== RHOT1 Ras homolog family member T1, Equus caballus [A0A3Q2GSV3] ==

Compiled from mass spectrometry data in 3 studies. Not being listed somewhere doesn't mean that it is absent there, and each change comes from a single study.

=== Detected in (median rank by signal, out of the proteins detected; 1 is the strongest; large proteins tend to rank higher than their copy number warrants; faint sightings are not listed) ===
- left atrium: #1400 of 3500 (2 studies, 1100 to 1800)
- right atrium: #1700 of 4800 (1 study)
- left ventricle: #1700 of 4500 (1 study)
- right ventricle: #1900 of 4600 (1 study)
- common digital extensor tendon: #2300 of 3800 (1 study)
- deep digital flexor tendon: #2500 of 3900 (1 study)
- superficial digital flexor tendon: #3200 of 4600 (1 study)

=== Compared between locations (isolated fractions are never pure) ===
- superficial digital flexor tendon vs common digital extensor tendon — Equus caballus — 1.5x lower (n=19)